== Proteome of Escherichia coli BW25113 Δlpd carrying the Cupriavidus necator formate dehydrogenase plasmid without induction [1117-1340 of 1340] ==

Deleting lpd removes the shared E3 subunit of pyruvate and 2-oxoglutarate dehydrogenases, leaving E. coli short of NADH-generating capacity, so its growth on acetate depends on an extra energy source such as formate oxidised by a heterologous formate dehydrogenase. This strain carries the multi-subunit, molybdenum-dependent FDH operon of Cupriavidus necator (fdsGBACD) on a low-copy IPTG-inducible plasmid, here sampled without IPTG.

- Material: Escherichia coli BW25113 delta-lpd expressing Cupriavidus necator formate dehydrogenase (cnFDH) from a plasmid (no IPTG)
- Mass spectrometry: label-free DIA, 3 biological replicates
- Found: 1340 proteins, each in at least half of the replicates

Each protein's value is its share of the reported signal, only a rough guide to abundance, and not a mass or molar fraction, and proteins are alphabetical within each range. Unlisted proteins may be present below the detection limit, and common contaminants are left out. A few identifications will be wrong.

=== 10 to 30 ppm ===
symbol	name
add	Adenosine deaminase
ampE	Protein AmpE
ansA	L-asparaginase 1
aroD	3-dehydroquinate dehydratase
aroM	Protein AroM
atpB	ATP synthase subunit a
baeR	Transcriptional regulatory protein BaeR
cmoA	tRNA (cmo5U34)-methyltransferase
cmoB	tRNA (mo5U34)-methyltransferase
cpxA	Sensor protein CpxA
csiE	Stationary phase-inducible protein CsiE
cydC	ATP-binding/permease protein CydC
cysC	Adenylyl-sulfate kinase
cysG	Siroheme synthase
ddpA	Probable D,D-dipeptide-binding periplasmic protein DdpA
dhaL	PTS-dependent dihydroxyacetone kinase, ADP-binding subunit DhaL
dsbC	Thiol:disulfide interchange protein DsbC
dtd	D-tyrosyl-tRNA(Tyr) deacylase
dut	Deoxyuridine 5'-triphosphate nucleotidohydrolase
entA	2,3-dihydro-2,3-dihydroxybenzoate dehydrogenase
eutB	Ethanolamine ammonia-lyase heavy chain
fdx	2Fe-2S ferredoxin
feaB	Phenylacetaldehyde dehydrogenase
fepB	Ferrienterobactin-binding periplasmic protein
focA	Probable formate transporter 1
folP	Dihydropteroate synthase
fruB	Multiphosphoryl transfer protein
ftsE	Cell division ATP-binding protein FtsE
ftsX	Cell division protein FtsX
gcl	Glyoxylate carboligase
gcvR	Glycine cleavage system transcriptional repressor
gldA	Glycerol dehydrogenase
glnE	Glutamate-ammonia-ligase adenylyltransferase
gloA	Lactoylglutathione lyase
gpmB	Probable phosphoglycerate mutase GpmB
hemG	Protoporphyrinogen IX dehydrogenase [menaquinone]
hemN	Oxygen-independent coproporphyrinogen-III oxidase
hisF	Imidazole glycerol phosphate synthase subunit HisF
holB	DNA polymerase III subunit delta'
hypB	Hydrogenase isoenzymes nickel incorporation protein HypB
iadA	Isoaspartyl dipeptidase
kdsC	3-deoxy-D-manno-octulosonate 8-phosphate phosphatase KdsC
ldcA	Murein tetrapeptide carboxypeptidase
livF	High-affinity branched-chain amino acid transport ATP-binding protein LivF
lolD	Lipoprotein-releasing system ATP-binding protein LolD
lptF	Lipopolysaccharide export system permease protein LptF
lptG	Lipopolysaccharide export system permease protein LptG
lpxB	Lipid-A-disaccharide synthase
lysP	Lysine-specific permease
lysU	Lysine--tRNA ligase, heat inducible
macA	Macrolide export protein MacA
malM	Maltose operon periplasmic protein
malQ	4-alpha-glucanotransferase
metJ	Met repressor
mhpR	Mhp operon transcriptional activator
miaA	tRNA dimethylallyltransferase
mioC	Protein MioC
mnmA	tRNA-specific 2-thiouridylase MnmA
moaD	Molybdopterin synthase sulfur carrier subunit
mobA	Molybdenum cofactor guanylyltransferase
mprA	Transcriptional repressor MprA
mug	G/U mismatch-specific DNA glycosylase
murF	UDP-N-acetylmuramoyl-tripeptide--D-alanyl-D-alanine ligase
nadA	Quinolinate synthase A
nagK	N-acetyl-D-glucosamine kinase
nanR	Transcriptional regulator NanR
narP	Nitrate/nitrite response regulator protein NarP
nhaB	Na(+)/H(+) antiporter NhaB
nikR	Nickel-responsive regulator
nlpD	Murein hydrolase activator NlpD
nlpE	Lipoprotein NlpE
nrdR	Transcriptional repressor NrdR
pdxK	Pyridoxine kinase
pgpC	Phosphatidylglycerophosphatase C
phnA	Protein PhnA
phoU	Phosphate-specific transport system accessory protein PhoU
pitA	Low-affinity inorganic phosphate transporter 1
pncC	Nicotinamide-nucleotide amidohydrolase PncC
prkB	Probable phosphoribulokinase
proP	Proline/betaine transporter
pspA	Phage shock protein A
pspB	Phage shock protein B
ptrB	Protease 2
purN	Phosphoribosylglycinamide formyltransferase
putP	Sodium/proline symporter
queC	7-cyano-7-deazaguanine synthase
queF	NADPH-dependent 7-cyano-7-deazaguanine reductase
rcsF	Outer membrane lipoprotein RcsF
rffA	dTDP-4-amino-4,6-dideoxygalactose transaminase
ribB	3,4-dihydroxy-2-butanone 4-phosphate synthase
ribF	Riboflavin biosynthesis protein RibF
rihC	Non-specific ribonucleoside hydrolase RihC
rimM	Ribosome maturation factor RimM
rlmB	23S rRNA (guanosine-2'-O-)-methyltransferase RlmB
rlmI	Ribosomal RNA large subunit methyltransferase I
rlpA	Rare lipoprotein A
rmf	Ribosome modulation factor
rnpA	Ribonuclease P protein component
rsd	Regulator of sigma D
rsmG	Ribosomal RNA small subunit methyltransferase G
rsmI	Ribosomal RNA small subunit methyltransferase I
rssB	Regulator of RpoS
rstA	Transcriptional regulatory protein RstA
ruvB	Holliday junction ATP-dependent DNA helicase RuvB
sbcB	Exodeoxyribonuclease I
sbmC	DNA gyrase inhibitor
sbp	Sulfate-binding protein
secG	Protein-export membrane protein SecG
sodC	Superoxide dismutase
sspB	Stringent starvation protein B
tam	Trans-aconitate 2-methyltransferase
tamB	Translocation and assembly module TamB
thyA	Thymidylate synthase
trxC	Thioredoxin-2
tsaB	tRNA threonylcarbamoyladenosine biosynthesis protein TsaB
ubiG	Ubiquinone biosynthesis O-methyltransferase
udk	Uridine kinase
ugpQ	Glycerophosphoryl diester phosphodiesterase
xseB	Exodeoxyribonuclease 7 small subunit
yahJ	Uncharacterized protein YahJ
yaiE	UPF0345 protein YaiE
ybdH	Uncharacterized oxidoreductase YbdH
yceB	Uncharacterized lipoprotein YceB
yceM	Putative oxidoreductase YceM
ycgB	Uncharacterized protein YcgB
ycgL	Protein YcgL
yciE	Protein YciE
yciK	Uncharacterized oxidoreductase YciK
yciM	Lipopolysaccharide regulatory protein
yciN	Protein YciN
ycjX	Uncharacterized protein YcjX
ycjY	Uncharacterized protein YcjY
ydeI	Uncharacterized protein YdeI
ydiH	Uncharacterized protein YdiH
ydiI	Esterase YdiI
ydiU	UPF0061 protein YdiU
ydiZ	Uncharacterized protein YdiZ
yecD	Isochorismatase family protein YecD
yfcF	Glutathione S-transferase YfcF
yfcG	Disulfide-bond oxidoreductase YfcG
yfcZ	UPF0381 protein YfcZ
yfdH	Bactoprenol glucosyl transferase homolog from prophage CPS-53
yfeY	Uncharacterized protein YfeY
yffS	Uncharacterized protein YffS
yfiH	Laccase domain protein YfiH
yhaJ	Uncharacterized HTH-type transcriptional regulator YhaJ
yhcM	Uncharacterized protein YhcM
yheS	Uncharacterized ABC transporter ATP-binding protein YheS
yhjJ	Protein YhjJ
yihD	Protein YihD
yihI	Der GTPase-activating protein YihI
yiiM	Protein YiiM
yjaG	Uncharacterized protein YjaG
yjcH	Inner membrane protein YjcH
yjdC	HTH-type transcriptional regulator YjdC
yjhC	Uncharacterized oxidoreductase YjhC
yjhU	Uncharacterized transcriptional regulator YjhU
ykgC	Probable pyridine nucleotide-disulfide oxidoreductase YkgC
ylaC	Inner membrane protein YlaC
ylbA	Uncharacterized protein YlbA
yncA	N-acyltransferase YncA
ynfB	UPF0482 protein YnfB
yoaE	UPF0053 inner membrane protein YoaE
yqcA	Uncharacterized protein YqcA
yraR	Uncharacterized protein YraR
yrfF	Putative membrane protein IgaA homolog

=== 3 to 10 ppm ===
gene	protein name
asmA	Protein AsmA
copA	Copper-exporting P-type ATPase A
cydD	ATP-binding/permease protein CydD
dnaB	Replicative DNA helicase
dosC	Diguanylate cyclase DosC
dppC	Dipeptide transport system permease protein DppC
dusA	tRNA-dihydrouridine synthase A
fiu	Catecholate siderophore receptor Fiu
folA	Dihydrofolate reductase
glcF	Glycolate oxidase iron-sulfur subunit
glpD	Aerobic glycerol-3-phosphate dehydrogenase
glpX	Fructose-1,6-bisphosphatase 1 class 2
hexR	HTH-type transcriptional regulator HexR
htrB	Lipid A biosynthesis lauroyl acyltransferase
livG	High-affinity branched-chain amino acid transport ATP-binding protein LivG
lnt	Apolipoprotein N-acyltransferase
minC	Septum site-determining protein MinC
mntR	Transcriptional regulator MntR
mqo	Malate:quinone oxidoreductase
mraZ	Protein MraZ
murQ	N-acetylmuramic acid 6-phosphate etherase
pepE	Peptidase E
phoB	Phosphate regulon transcriptional regulatory protein PhoB
plsC	1-acyl-sn-glycerol-3-phosphate acyltransferase
ppiC	Peptidyl-prolyl cis-trans isomerase C
rbsA	Ribose import ATP-binding protein RbsA
rbsK	Ribokinase
rna	Ribonuclease I
rpiR	HTH-type transcriptional regulator RpiR
rraB	Regulator of ribonuclease activity B
rsgA	Putative ribosome biogenesis GTPase RsgA
secF	Protein translocase subunit SecF
speG	Spermidine N(1)-acetyltransferase
tolQ	Protein TolQ
uhpA	Transcriptional regulatory protein UhpA
ybhP	Uncharacterized protein YbhP
ycbZ	Putative Lon protease homolog
ydcT	Uncharacterized ABC transporter ATP-binding protein YdcT
yegH	UPF0053 protein YegH
yegS	Lipid kinase YegS
yfcD	Uncharacterized Nudix hydrolase YfcD
ygfB	UPF0149 protein YgfB
yhcO	Uncharacterized protein YhcO
yhhW	Quercetin 2,3-dioxygenase
yidQ	Uncharacterized protein YidQ
yidR	Uncharacterized protein YidR
yigB	Flavin mononucleotide phosphatase YigB
yjeI	Uncharacterized protein YjeI
yjgM	Uncharacterized N-acetyltransferase YjgM
ypfH	Esterase YpfH

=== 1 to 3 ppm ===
gene	protein name
cusR	Transcriptional regulatory protein CusR
gutQ	Arabinose 5-phosphate isomerase GutQ
mrr	Mrr restriction system protein
nanE	Putative N-acetylmannosamine-6-phosphate 2-epimerase
ugpC	sn-glycerol-3-phosphate import ATP-binding protein UgpC
yecC	Uncharacterized amino-acid ABC transporter ATP-binding protein YecC
yiiS	UPF0381 protein YiiS
yjgH	RutC family protein YjgH